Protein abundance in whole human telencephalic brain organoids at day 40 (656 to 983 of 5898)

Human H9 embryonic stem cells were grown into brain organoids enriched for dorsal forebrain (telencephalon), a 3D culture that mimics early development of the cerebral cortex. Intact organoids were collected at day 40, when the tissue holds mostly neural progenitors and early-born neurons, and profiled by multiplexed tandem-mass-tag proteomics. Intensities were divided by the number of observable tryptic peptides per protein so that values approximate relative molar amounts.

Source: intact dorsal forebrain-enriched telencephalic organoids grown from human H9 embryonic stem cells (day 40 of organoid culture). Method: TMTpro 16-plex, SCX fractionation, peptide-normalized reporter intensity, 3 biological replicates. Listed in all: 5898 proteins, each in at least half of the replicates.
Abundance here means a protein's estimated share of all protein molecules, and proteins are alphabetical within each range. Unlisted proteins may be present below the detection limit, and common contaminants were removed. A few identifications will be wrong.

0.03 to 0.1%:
Gene	Protein name
ACLY	ATP-citrate synthase
ACYP1	Acylphosphatase-1
ADD1	Alpha-adducin
ADI1	Acireductone dioxygenase
ADRM1	Proteasomal ubiquitin receptor ADRM1
AHSA1	Activator of 90 kDa heat shock protein ATPase homolog 1
AK3	GTP:AMP phosphotransferase AK3, mitochondrial
AKAP12	A-kinase anchor protein 12
ALDH3A2	Aldehyde dehydrogenase family 3 member A2
ALDH6A1	Methylmalonate-semialdehyde/malonate-semialdehyde dehydrogenase [acylating], mitochondrial
APEX1	DNA repair nuclease/redox regulator APEX1
ARL2	ADP-ribosylation factor-like protein 2
ARPC1A	Actin-related protein 2/3 complex subunit 1A
ATP5PD	ATP synthase peripheral stalk subunit d, mitochondrial
ATP6V1A	V-type proton ATPase catalytic subunit A
ATXN10	Ataxin-10
ATXN2L	Ataxin-2-like protein
BBLN	Bublin coiled-coil protein
BCAS2	Pre-mRNA-splicing factor SPF27
BZW2	eIF5-mimic protein 1
C21orf33	Glutamine amidotransferase-like class 1 domain-containing protein 3B, mitochondrial
CA2	Carbonic anhydrase 2
CAB39	Calcium-binding protein 39
CASP3	Caspase-3
CCDC124	Coiled-coil domain-containing protein 124
CENPV	Centromere protein V
CHCHD2	Coiled-coil-helix-coiled-coil-helix domain-containing protein 2
CHMP5	Charged multivesicular body protein 5
CNDP2	Cytosolic non-specific dipeptidase
CNP	2',3'-cyclic-nucleotide 3'-phosphodiesterase
COX6C	Cytochrome c oxidase subunit 6C
COX7C	Cytochrome c oxidase subunit 7C, mitochondrial
CPNE1	Copine-1
CSNK2A2	Casein kinase II subunit alpha'
CTNNBL1	Beta-catenin-like protein 1
CTNND1	Catenin delta-1
CTPS2	CTP synthase 2
CTTN	Src substrate cortactin
CWC15	Spliceosome-associated protein CWC15 homolog
DIABLO	Diablo IAP-binding mitochondrial protein
DNAJA1	DnaJ homolog subfamily A member 1
DNAJA2	DnaJ homolog subfamily A member 2
DNAJC7	DnaJ homolog subfamily C member 7
DNPH1	5-hydroxymethyl-dUMP N-hydrolase
DTD1	D-aminoacyl-tRNA deacylase 1
DYNC1LI2	Cytoplasmic dynein 1 light intermediate chain 2
EEF1E1	Eukaryotic translation elongation factor 1 epsilon-1
EFNB1	Ephrin-B1
EIF3F	Eukaryotic translation initiation factor 3 subunit F
EIF3G	Eukaryotic translation initiation factor 3 subunit G
EIF3I	Eukaryotic translation initiation factor 3 subunit I
EIF3L	Eukaryotic translation initiation factor 3 subunit L
EIF4G2	Eukaryotic translation initiation factor 4 gamma 2
ENSA	Alpha-endosulfine
FAM98B	Protein FAM98B
FXR1	RNA-binding protein FXR1
GDAP1	Ganglioside-induced differentiation-associated protein 1
GGCT	Gamma-glutamylcyclotransferase
GMPS	GMP synthase [glutamine-hydrolyzing]
GNG10	Guanine nucleotide-binding protein G(I)/G(S)/G(O) subunit gamma-10
GNG5	Guanine nucleotide-binding protein G(I)/G(S)/G(O) subunit gamma-5
GNPDA1	Glucosamine-6-phosphate deaminase 1
GRPEL1	GrpE protein homolog 1, mitochondrial
GTF2A1	Transcription initiation factor IIA subunit 1
GTF2F1	General transcription factor IIF subunit 1
H2AC21	Histone H2A type 2-B
HACD3	Very-long-chain (3R)-3-hydroxyacyl-CoA dehydratase 3
HDGFL3	Hepatoma-derived growth factor-related protein 3
HMOX2	Heme oxygenase 2
HSD17B4	Peroxisomal multifunctional enzyme type 2
HSPA1A	Heat shock 70 kDa protein 1A
IDI1	Isopentenyl-diphosphate Delta-isomerase 1
IK	Protein Red
IMPA1	Inositol monophosphatase 1
INIP	SOSS complex subunit C
IPO9	Importin-9
KIF5C	Kinesin heavy chain isoform 5C
KLC1	Kinesin light chain 1
LHX2	LIM/homeobox protein Lhx2
LRRC59	Leucine-rich repeat-containing protein 59
MAPK1	Mitogen-activated protein kinase 1
MCM3	DNA replication licensing factor MCM3
MCTS1	Malignant T-cell-amplified sequence 1
MICOS13	MICOS complex subunit MIC13
MRPL22	Large ribosomal subunit protein uL22m
MTCH2	Mitochondrial carrier homolog 2
NAA10	N-alpha-acetyltransferase 10
NAMPT	Nicotinamide phosphoribosyltransferase
NAP1L4	Nucleosome assembly protein 1-like 4
NAPA	Alpha-soluble NSF attachment protein
NDUFA2	NADH dehydrogenase [ubiquinone] 1 alpha subcomplex subunit 2
NDUFA5	NADH dehydrogenase [ubiquinone] 1 alpha subcomplex subunit 5
NHP2	H/ACA ribonucleoprotein complex subunit 2
NOP56	Nucleolar protein 56
NSF	Vesicle-fusing ATPase
NUDCD2	NudC domain-containing protein 2
NUP50	Nuclear pore complex protein Nup50
OARD1	ADP-ribose glycohydrolase OARD1
P4HA1	Prolyl 4-hydroxylase subunit alpha-1
PABPN1	Polyadenylate-binding protein 2
PAK2	Serine/threonine-protein kinase PAK 2
PBDC1	Protein PBDC1
PDHA1	Pyruvate dehydrogenase E1 component subunit alpha, somatic form, mitochondrial
PHF6	PHD finger protein 6
PLIN3	Perilipin-3
PNP	Purine nucleoside phosphorylase
PPIH	Peptidyl-prolyl cis-trans isomerase H
PPP5C	Serine/threonine-protein phosphatase 5
PRPF19	Pre-mRNA-processing factor 19
PRPF8	Pre-mRNA-processing-splicing factor 8
PRXL2A	Peroxiredoxin-like 2A
PSMB1	Proteasome subunit beta type-1
PSMD1	26S proteasome non-ATPase regulatory subunit 1
PTBP1	Polypyrimidine tract-binding protein 1
RAB2A	Ras-related protein Rab-2A
RANBP3	Ran-binding protein 3
RBBP7	Histone-binding protein RBBP7
RDX	Radixin
RFC4	Replication factor C subunit 4
RNMT	mRNA cap guanine-N(7) methyltransferase
RPL6	Large ribosomal subunit protein eL6
RPN2	Dolichyl-diphosphooligosaccharide--protein glycosyltransferase subunit 2
RPS27A	Ubiquitin-ribosomal protein eS31 fusion protein
RRM1	Ribonucleoside-diphosphate reductase large subunit
RSPO2	R-spondin-2
S100A13	Protein S100-A13
SCARB2	Lysosome membrane protein 2
SLC25A1	Tricarboxylate transport protein, mitochondrial
SLC25A11	Mitochondrial 2-oxoglutarate/malate carrier protein
SLTM	SAFB-like transcription modulator
SMARCC2	SWI/SNF complex subunit SMARCC2
SNRNP200	U5 small nuclear ribonucleoprotein 200 kDa helicase
SNX6	Sorting nexin-6
SPAG7	Sperm-associated antigen 7
SPCS2	Signal peptidase complex subunit 2
SPCS3	Signal peptidase complex subunit 3
SRSF6	Serine/arginine-rich splicing factor 6
SYNCRIP	Heterogeneous nuclear ribonucleoprotein Q
TIPRL	TIP41-like protein
TMEM263	Transmembrane protein 263
TMPO	Lamina-associated polypeptide 2, isoform alpha
TNPO1	Transportin-1
TPR	Nucleoprotein TPR
TTC9C	Tetratricopeptide repeat protein 9C
TXNDC5	Thioredoxin domain-containing protein 5
UBFD1	Ubiquitin domain-containing protein UBFD1
UGDH	UDP-glucose 6-dehydrogenase
VPS35	Vacuolar protein sorting-associated protein 35
WNT8B	Protein Wnt-8b
XPO1	Exportin-1
YARS1	Tyrosine--tRNA ligase, cytoplasmic
YIPF5	Protein YIPF5
ZNF512	Zinc finger protein 512

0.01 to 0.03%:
Gene	Description
ACAT2	Acetyl-CoA acetyltransferase, cytosolic
ADSL	Adenylosuccinate lyase
AIF1L	Allograft inflammatory factor 1-like
AKR7A2	Aflatoxin B1 aldehyde reductase member 2
ANXA7	Annexin A7
AP1M1	AP-1 complex subunit mu-1
ARGLU1	Arginine and glutamate-rich protein 1
ARL1	ADP-ribosylation factor-like protein 1
ARPC5	Actin-related protein 2/3 complex subunit 5
ATIC	Bifunctional purine biosynthesis protein ATIC
ATP1A1	Sodium/potassium-transporting ATPase subunit alpha-1
ATP6V1G1	V-type proton ATPase subunit G 1
BCL10	B-cell lymphoma/leukemia 10
BLVRA	Biliverdin reductase A
C18orf32	UPF0729 protein C18orf32
C19orf53	Leydig cell tumor 10 kDa protein homolog
CALD1	Caldesmon
CAPNS1	Calpain small subunit 1
CARM1	Histone-arginine methyltransferase CARM1
CD81	CD81 antigen
CDC5L	Cell division cycle 5-like protein
CDK2	Cyclin-dependent kinase 2
CELF1	CUGBP Elav-like family member 1
CLTB	Clathrin light chain B
CNOT9	CCR4-NOT transcription complex subunit 9
COPA	Coatomer subunit alpha
CORO1A	Coronin-1A
COTL1	Coactosin-like protein
COX17	Cytochrome c oxidase copper chaperone
CPSF7	Cleavage and polyadenylation specificity factor subunit 7
CREB1	Cyclic AMP-responsive element-binding protein 1
CRK	Adapter molecule crk
CS	Citrate synthase, mitochondrial
CSRP2	Cysteine and glycine-rich protein 2
CTCF	Transcriptional repressor CTCF
CTNNB1	Catenin beta-1
DAD1	Dolichyl-diphosphooligosaccharide--protein glycosyltransferase subunit DAD1
DBNL	Drebrin-like protein
DCTN1	Dynactin subunit 1
DCUN1D1	DCN1-like protein 1
DDX46	Probable ATP-dependent RNA helicase DDX46
DECR1	2,4-dienoyl-CoA reductase [(3E)-enoyl-CoA-producing], mitochondrial
DHCR7	7-dehydrocholesterol reductase
DKC1	H/ACA ribonucleoprotein complex subunit DKC1
DR1	Protein Dr1
DUSP3	Dual specificity protein phosphatase 3
DUT	Deoxyuridine 5'-triphosphate nucleotidohydrolase, mitochondrial
DYNC1I2	Cytoplasmic dynein 1 intermediate chain 2
EBNA1BP2	Probable rRNA-processing protein EBP2
ECH1	Delta(3,5)-Delta(2,4)-dienoyl-CoA isomerase, mitochondrial
EEF1A2	Elongation factor 1-alpha 2
EFTUD2	116 kDa U5 small nuclear ribonucleoprotein component
EIF2B1	Translation initiation factor eIF2B subunit alpha
EIF3E	Eukaryotic translation initiation factor 3 subunit E
EIF3K	Eukaryotic translation initiation factor 3 subunit K
EIF4A3	Eukaryotic initiation factor 4A-III
EIF6	Eukaryotic translation initiation factor 6
ERP44	Endoplasmic reticulum resident protein 44
FAHD1	Oxaloacetate tautomerase FAHD1, mitochondrial
FBL	rRNA 2'-O-methyltransferase fibrillarin
FBLN1	Fibulin-1
FDFT1	Squalene synthase
FN3K	Fructosamine-3-kinase
FTH1	Ferritin heavy chain
FUNDC2	FUN14 domain-containing protein 2
G6PD	Glucose-6-phosphate 1-dehydrogenase
GALK1	Galactokinase
GART	Trifunctional purine biosynthetic protein adenosine-3
GLUD1	Glutamate dehydrogenase 1, mitochondrial
GLUL	Glutamine synthetase
GM2A	Ganglioside GM2 activator
GMFB	Glia maturation factor beta
GNG3	Guanine nucleotide-binding protein G(I)/G(S)/G(O) subunit gamma-3
HAGH	Hydroxyacylglutathione hydrolase, mitochondrial
HEBP2	Heme-binding protein 2
HGS	Hepatocyte growth factor-regulated tyrosine kinase substrate
HINT3	Adenosine 5'-monophosphoramidase HINT3
HM13	Signal peptide peptidase
HNRNPUL2	Heterogeneous nuclear ribonucleoprotein U-like protein 2
HSBP1	Heat shock factor-binding protein 1
HYOU1	Hypoxia up-regulated protein 1
KPNA2	Importin subunit alpha-1
KYAT3	Kynurenine--oxoglutarate transaminase 3
LAMC1	Laminin subunit gamma-1
LIN28A	Protein lin-28 homolog A
LRPAP1	Alpha-2-macroglobulin receptor-associated protein
LY6H	Lymphocyte antigen 6H
LYPLA1	Acyl-protein thioesterase 1
LZIC	Protein LZIC
LZTFL1	Leucine zipper transcription factor-like protein 1
MAD2L1	Mitotic spindle assembly checkpoint protein MAD2A
MAGED2	Melanoma-associated antigen D2
MAPT	Microtubule-associated protein tau
MCRIP1	Mapk-regulated corepressor-interacting protein 1
MPDU1	Mannose-P-dolichol utilization defect 1 protein
MPST	3-mercaptopyruvate sulfurtransferase
MSMO1	Methylsterol monooxygenase 1
MTA2	Metastasis-associated protein MTA2
NAE1	NEDD8-activating enzyme E1 regulatory subunit
NANS	N-acetylneuraminate-9-phosphate synthase
NAP1L5	Nucleosome assembly protein 1-like 5
NCAM1	Neural cell adhesion molecule 1
NDRG1	Protein NDRG1
NDUFA8	NADH dehydrogenase [ubiquinone] 1 alpha subcomplex subunit 8
NDUFB9	NADH dehydrogenase [ubiquinone] 1 beta subcomplex subunit 9
NHERF1	Na(+)/H(+) exchange regulatory cofactor NHE-RF1
NIPSNAP1	Protein NipSnap homolog 1
NRGN	Neurogranin
OCIAD2	OCIA domain-containing protein 2
PABPC1	Polyadenylate-binding protein 1
PACSIN2	Protein kinase C and casein kinase substrate in neurons protein 2
PAFAH1B2	Platelet-activating factor acetylhydrolase IB subunit alpha2
PAK1	Serine/threonine-protein kinase PAK 1
PDCD4	Programmed cell death protein 4
PFKM	ATP-dependent 6-phosphofructokinase, muscle type
PHF5A	PHD finger-like domain-containing protein 5A
PMVK	Phosphomevalonate kinase
POLR2H	DNA-directed RNA polymerases I, II, and III subunit RPABC3
POLR2J	DNA-directed RNA polymerase II subunit RPB11-a
PPM1A	Protein phosphatase 1A
PPME1	Protein phosphatase methylesterase 1
PPP1R7	Protein phosphatase 1 regulatory subunit 7
PPP1R8	Nuclear inhibitor of protein phosphatase 1
PRKAR2A	cAMP-dependent protein kinase type II-alpha regulatory subunit
PRKRA	Interferon-inducible double-stranded RNA-dependent protein kinase activator A
PRMT5	Protein arginine N-methyltransferase 5
PSMB6	Proteasome subunit beta type-6
PSMD7	26S proteasome non-ATPase regulatory subunit 7
PSMD9	26S proteasome non-ATPase regulatory subunit 9
PSME3IP1	PSME3-interacting protein
PTPN11	Tyrosine-protein phosphatase non-receptor type 11
PYGB	Glycogen phosphorylase, brain form
RAD21	Double-strand-break repair protein rad21 homolog
RAD50	DNA repair protein RAD50
RARS1	Arginine--tRNA ligase, cytoplasmic
RPE	Ribulose-phosphate 3-epimerase
RPRD1B	Regulation of nuclear pre-mRNA domain-containing protein 1B
RUFY3	Protein RUFY3
RWDD4	RWD domain-containing protein 4
SAFB	Scaffold attachment factor B1
SART3	Spliceosome associated factor 3, U4/U6 recycling protein
SCAMP1	Secretory carrier-associated membrane protein 1
SELENOW	Selenoprotein W
SEPTIN11	Septin-11
SF3A3	Splicing factor 3A subunit 3
SLC16A1	Monocarboxylate transporter 1
SMAD4	Mothers against decapentaplegic homolog 4
SMAP1	Stromal membrane-associated protein 1
SNCA	Alpha-synuclein
SND1	Staphylococcal nuclease domain-containing protein 1
SNX15	Sorting nexin-15
SNX3	Sorting nexin-3
SPTBN1	Spectrin beta chain, non-erythrocytic 1
SRP72	Signal recognition particle subunit SRP72
SRSF11	Serine/arginine-rich splicing factor 11
STOML2	Stomatin-like protein 2, mitochondrial
SUCLG1	Succinate--CoA ligase [ADP/GDP-forming] subunit alpha, mitochondrial
SUGP2	SURP and G-patch domain-containing protein 2
TCEAL4	Transcription elongation factor A protein-like 4
TCERG1	Transcription elongation regulator 1
TFAM	Transcription factor A, mitochondrial
TIMM9	Mitochondrial import inner membrane translocase subunit Tim9
TMED10	Transmembrane emp24 domain-containing protein 10
TMEM35A	Novel acetylcholine receptor chaperone
TP53BP1	TP53-binding protein 1
TSNAX	Translin-associated protein X
TXLNA	Alpha-taxilin
TXNDC9	Thioredoxin domain-containing protein 9
TXNRD1	Thioredoxin reductase 1, cytoplasmic
UGP2	UTP--glucose-1-phosphate uridylyltransferase
UQCRQ	Cytochrome b-c1 complex subunit 8
USP14	Ubiquitin carboxyl-terminal hydrolase 14
VKORC1	Vitamin K epoxide reductase complex subunit 1
VPS26A	Vacuolar protein sorting-associated protein 26A
YTHDF2	YTH domain-containing family protein 2